**Homo sapiens IQSEC1 (IQ motif and SEC7 domain-containing protein 1) (entries 1 to 195 of 390)**

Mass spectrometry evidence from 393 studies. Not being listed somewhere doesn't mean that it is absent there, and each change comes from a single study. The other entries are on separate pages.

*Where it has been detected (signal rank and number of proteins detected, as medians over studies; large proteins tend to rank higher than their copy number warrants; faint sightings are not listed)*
* entorhinal cortex [#350 of 4800 (1 study)]
* CA1 region of hippocampus [#420 of 5300 (1 study)]
* perirhinal cortex [#410 of 4900 (1 study)]
* prefrontal cortex [#650 of 5000 (2 studies, 460 to 840)]
* cerebral cortex [#720 of 5500 (5 studies, 640 to 2500)]
* glioblastoma [#830 of 6400 (3 studies, 800 to 4600)]
* hippocampus [#730 of 4100 (4 studies, 370 to 1000)]
* 2-cell embryo [#1100 of 6100 (1 study)]
* temporal cortex [#960 of 4800 (2 studies, 850 to 1100)]
* motor cortex [#800 of 3000 (1 study)]
* midbrain organoids [#1200 of 6300 (1 study)]
* white matter [#860 of 3100 (4 studies, 470 to 1600)]
* induced neurons [#1200 of 5900 (5 studies, 560 to 2000)]
* substantia nigra [#1100 of 5000 (2 studies, 1100 to 1200)]
* germinal vesicle oocytes [#1300 of 6000 (1 study)]
* temporal lobe [#1000 of 3800 (1 study)]
* cerebellum [#1000 of 3700 (5 studies, 650 to 1400)]
* brain [#1200 of 4700 (5 studies, 960 to 3200)]
* cortical organoids [#1200 of 4900 (3 studies, 930 to 1800)]
* parietal cortex [#1100 of 3700 (1 study)]
* middle temporal gyrus [#1000 of 3200 (1 study)]
* sensorimotor cortex [#1000 of 3200 (1 study)]
* frontal cortex [#1100 of 3700 (3 studies, 650 to 1500)]
* hESC-derived organoids [#1600 of 7200 (1 study)]
* Purkinje cells [#1100 of 3400 (1 study)]
* hematopoietic stem cells [#1100 of 3500 (1 study)]
* imBMEP-A cells [#1200 of 3500 (1 study)]
* occipital cortex [#1200 of 3800 (1 study)]
* brainstem [#1300 of 4000 (1 study)]
* seminal vesicle [#910 of 1800 (1 study)]
* NBL-S cells [#1400 of 3900 (1 study)]
* dentate gyrus [#1600 of 4900 (1 study)]
* articular chondrocytes [#2000 of 7200 (1 study)]
* D283 Med cells [#2300 of 9600 (1 study)]
* amygdala [#1000 of 1700 (1 study)]
* Huh7 cells (Homo sapiens with SARS coronavirus) [#2000 of 6500 (1 study)]
* medulla oblongata [#1300 of 2900 (1 study)]
* iPSC-derived cortical neurons [#1800 of 5500 (2 studies, 820 to 2800)]
* RC-K8 cells [#2200 of 7800 (1 study)]
* iPSC-derived neural cells [#2300 of 8300 (1 study)]
* medulloblastoma [#2300 of 7700 (2 studies, 480 to 4000)]
* Huh7 cells (Homo sapiens with MERS coronavirus) [#2200 of 6900 (1 study)]
* bone marrow reticulocytes [#1100 of 1700 (1 study)]
* iPSC-derived neuronal cells [#2400 of 7600 (1 study)]
* pluripotent stem cell-derived neurons [#1800 of 4100 (1 study)]
* iPSC-derived retinal pigment epithelium [#2500 of 7600 (1 study)]
* KCNR cells [#2700 of 8700 (1 study)]
* A549-ACE2 cells [#2200 of 5700 (1 study)]
* pancreatic neuroendocrine neoplasm [#2500 of 7000 (1 study)]
* NB1 cells [#2800 of 8300 (2 studies, 880 to 4800)]
* blood [#1800 of 3400 (1 study)]
* colon [#1800 of 3100 (2 studies, 1300 to 2200)]
* neutrophils [#2000 of 3900 (2 studies, 1400 to 2600)]
* Mast97 cells [#3000 of 8700 (1 study)]
* dorsolateral prefrontal cortex [#1700 of 2800 (1 study)]
* pancreatic tumor [#2900 of 8200 (2 studies, 2800 to 3000)]
* subcutaneous adipose tissue [#2000 of 3900 (1 study)]
* olfactory bulb [#1800 of 3000 (2 studies, 1700 to 1800)]
* JeKo-1 cells [#2400 of 5500 (1 study)]
* HMy2.C1R cells [#2900 of 7700 (1 study)]
* iPSC-derived neurons [#2700 of 6900 (5 studies, 2100 to 3800)]
* cerebral organoids [#2600 of 6500 (6 studies, 1900 to 3900)]
* MAST109 cells [#3100 of 8700 (1 study)]
* choroid plexus organoids [#2600 of 6300 (1 study)]
* embryonic stem cells [#3200 of 9300 (2 studies, 2500 to 4000)]
* adrenal gland [#2800 of 6900 (2 studies, 2200 to 3400)]
* DLD-1 cells [#3000 of 7800 (2 studies, 260 to 5700)]
* T-REx-293 cells [#2500 of 5200 (1 study)]
* VCaP cells [#2700 of 6300 (2 studies, 2000 to 3400)]
* iPSC-derived astrocytes (Homo sapiens with JC polyomavirus) [#3000 of 7600 (1 study)]
* gingival fibroblasts (Homo sapiens with Human alphaherpesvirus 1) [#2500 of 5200 (1 study)]
* thoracic aorta [#2900 of 6800 (1 study)]
* valve interstitial cells [#3000 of 7600 (1 study)]
* prostate cancer cells [#3200 of 8400 (2 studies, 1800 to 4600)]
* monocyte-derived macrophages [#2500 of 5000 (4 studies, 1100 to 4300)]
* Huh7 cells (Homo sapiens with Severe acute respiratory syndrome coronavirus 2) [#3000 of 7600 (1 study)]
* TIG-3 cells [#2900 of 6700 (1 study)]
* cartilage chondrocytes [#2000 of 3100 (1 study)]
* A549-ACE2 cells (Homo sapiens with Severe acute respiratory syndrome-related coronavirus) [#2700 of 5700 (1 study)]
* SNU-387 cells [#2900 of 6300 (2 studies, 2200 to 3600)]
* NCI-H929 cells [#3400 of 8500 (1 study)]
* retinal pigment epithelium [#3100 of 7100 (1 study)]
* MFM223 and MDA-MB-231 cells [#3000 of 6900 (1 study)]
* blood neutrophils [#2400 of 4300 (5 studies, 1600 to 3000)]
* skull [#2400 of 4200 (2 studies, 2000 to 2800)]
* LNCaP AI cells [#3000 of 6700 (1 study)]
* BT-20 cells [#3300 of 8100 (1 study)]
* synovial membrane [#3100 of 7000 (1 study)]
* peripheral blood mononuclear cells [#2900 of 6100 (4 studies, 2400 to 4400)]
* mesenchymal stem cells [#3100 of 6900 (2 studies, 1800 to 4400)]
* hepatocytes [#2700 of 5100 (3 studies, 2300 to 2800)]
* 22Rv1 cells [#3100 of 6700 (3 studies, 2400 to 4600)]
* SK-N-BE(2) cells [#3300 of 7600 (1 study)]
* metastatic pancreatic ductal adenocarcinoma tumor [#3200 of 7000 (1 study)]
* hippocampal graft (Homo sapiens with Mus musculus) [#3400 of 7600 (1 study)]
* dermal fibroblasts [#3200 of 7100 (2 studies, 2500 to 4000)]
* granulosa cells [#2900 of 5700 (1 study)]
* telencephalic organoids [#3000 of 5900 (1 study)]
* skull bone marrow [#2600 of 4300 (1 study)]
* SKOV3-IP1 cells [#3100 of 6300 (1 study)]
* kidney tubular epithelial cells [#3800 of 9200 (1 study)]
* foreskin fibroblasts [#3400 of 7200 (1 study)]
* lentoid bodies [#3700 of 8700 (1 study)]
* Ramos cells [#3000 of 5500 (4 studies, 2200 to 3900)]
* tonsil [#2800 of 5000 (1 study)]
* liver [#3000 of 5700 (4 studies, 2400 to 3900)]
* breast tumor [#3100 of 5800 (2 studies, 2500 to 3600)]
* skin fibroblasts [#3300 of 6500 (2 studies, 1600 to 4900)]
* vertebra bone marrow [#3000 of 5400 (1 study)]
* cultured adipocytes [#3200 of 6000 (1 study)]
* Caco-2 cells [#3000 of 5200 (1 study)]
* ARPE-19 cells [#3700 of 8300 (1 study)]
* pelvis bone marrow [#3000 of 5500 (1 study)]
* SNU-423 cells [#3300 of 6600 (1 study)]
* NALM-6 cells [#3700 of 8100 (1 study)]
* KBM-7 cells [#3600 of 7500 (1 study)]
* pancreatic islets [#3500 of 6900 (1 study)]
* 293T cells (Homo sapiens with Severe acute respiratory syndrome coronavirus 2) [#3600 of 7600 (1 study)]
* K562 cells [#3500 of 7000 (15 studies, middle half 3000 to 4200)]
* craniopharyngioma [#2500 of 3600 (1 study)]
* 293T cells [#3600 of 7600 (1 study)]
* iPSC-derived dopaminergic neurons [#3900 of 8800 (1 study)]
* SCC13 cells [#2800 of 4400 (1 study)]
* T-ALL cells [#3600 of 7500 (1 study)]
* induced pluripotent stem cells [#3800 of 7900 (8 studies, middle half 3300 to 4300)]
* skin tumor [#3400 of 6500 (1 study)]
* heart left ventricle [#3500 of 6800 (2 studies, 2100 to 4900)]
* synovial fibroblasts [#3300 of 6000 (1 study)]
* Hep3B2.1-7 cells [#3500 of 6600 (1 study)]
* iPSC-derived midbrain dopaminergic neurons [#3500 of 6800 (2 studies, 3500 to 3600)]
* liver sinusoidal endothelial cells [#3500 of 6800 (1 study)]
* liver spheroids [#3300 of 5900 (1 study)]
* trophectoderm-like cells [#4000 of 8600 (1 study)]
* cardiac organoids [#3600 of 6600 (1 study)]
* SUM159PT cells [#3800 of 7200 (1 study)]
* LS180 cells [#4700 of 11000 (1 study)]
* iPSC-derived astrocytes [#3700 of 6900 (3 studies, 3600 to 4000)]
* medulloblastoma tumor [#4100 of 8300 (1 study)]
* T47D cells [#3100 of 4800 (1 study)]
* MEL202 R625G-DEG cells [#4000 of 7900 (1 study)]
* Hs 578T cells [#3400 of 5600 (2 studies, 3300 to 3500)]
* pelvis [#3400 of 5400 (1 study)]
* vertebra [#3500 of 5700 (1 study)]
* iPSC-derived macrophages [#4400 of 9100 (1 study)]
* HEK293T cells (Homo sapiens with Severe acute respiratory syndrome coronavirus 2) [#3300 of 5200 (1 study)]
* HFF-1 cells [#3700 of 6500 (2 studies, 2100 to 5300)]
* iPSC-derived midbrain progenitor cells [#3800 of 6700 (1 study)]
* THP-1 macrophages [#3200 of 4900 (1 study)]
* neurons [#3500 of 5800 (1 study)]
* QBI-293 cells [#3900 of 7000 (1 study)]
* sperm [#3300 of 5000 (3 studies, 1600 to 4000)]
* HFFF-TERT fibroblasts (Homo sapiens with human cytomegalovirus) [#4000 of 7300 (1 study)]
* SK-N-SH cells (Homo sapiens with Severe acute respiratory syndrome coronavirus 2) [#3200 of 4600 (1 study)]
* OVCAR-8 cells [#3800 of 6600 (1 study)]
* bone marrow mesenchymal stromal cells [#3600 of 5800 (1 study)]
* blastocyst [#3600 of 5800 (1 study)]
* VL-17A cells [#3700 of 6100 (1 study)]
* Huh7 cells [#4200 of 7900 (6 studies, 2200 to 4900)]
* LX-2 cells [#4100 of 7300 (2 studies, 3100 to 5000)]
* cancer cell lines [#4100 of 7300 (1 study)]
* tumor [#3800 of 6200 (1 study)]
* LNCaP cells [#4100 of 7400 (2 studies)]
* 1321N1 cells [#5000 of 11000 (1 study)]
* HepG2 cells [#4300 of 8000 (10 studies, middle half 3600 to 4500)]
* RKO cells [#4000 of 7000 (3 studies, 2600 to 4800)]
* PC-3 cells [#4200 of 7500 (3 studies, 4000 to 4200)]
* kidney tubulointerstitium [#4000 of 6800 (1 study)]
* neural progenitor cells [#3900 of 6500 (2 studies, 3700 to 4100)]
* lung [#4500 of 8800 (3 studies, 3200 to 5300)]
* right atrium [#3500 of 5200 (1 study)]
* fibroblasts (Homo sapiens with Murine respirovirus) [#4100 of 7300 (1 study)]
* double-positive cells [#3700 of 5800 (1 study)]
* HCT116 cells [#4500 of 8700 (5 studies, 4100 to 5300)]
* BT-474 cells [#4200 of 7300 (2 studies, 2900 to 5400)]
* SW480 cells [#4300 of 7900 (3 studies, 4300 to 4700)]
* glioma stem cells [#4500 of 8500 (2 studies, 4300 to 4700)]
* exocrine pancreas [#4000 of 6700 (1 study)]
* hepatic stellate cells [#3900 of 6400 (1 study)]
* BT-549 cells [#3800 of 6100 (2 studies, 3100 to 4500)]
* MCF-7 cells [#4300 of 7900 (8 studies, middle half 4100 to 4600)]
* HFFF2 cells [#4000 of 6700 (1 study)]
* AMO-1 cells [#3600 of 5300 (1 study)]
* embryoid bodies [#4200 of 7200 (1 study)]
* fibroblasts [#4200 of 7300 (1 study)]
* OV231 cells [#4200 of 7200 (1 study)]
* HEK293T cells [#4300 of 7400 (11 studies, middle half 3900 to 4800)]
* A549 cells [#4300 of 7400 (12 studies, middle half 3700 to 4900)]
* A375 cells [#3900 of 6000 (3 studies, 1200 to 4000)]
* T cells [#3700 of 5400 (1 study)]
* mesangial cells [#4200 of 6800 (1 study)]
* CD8+ CAR-T cells [#4100 of 6400 (1 study)]
* SK-MEL-28 cells [#5400 of 11000 (1 study)]
* HT-29 cells [#4400 of 7100 (2 studies, 3800 to 4900)]
* soleus muscle [#3900 of 5800 (1 study)]
* JJN-3 cells [#4800 of 8400 (1 study)]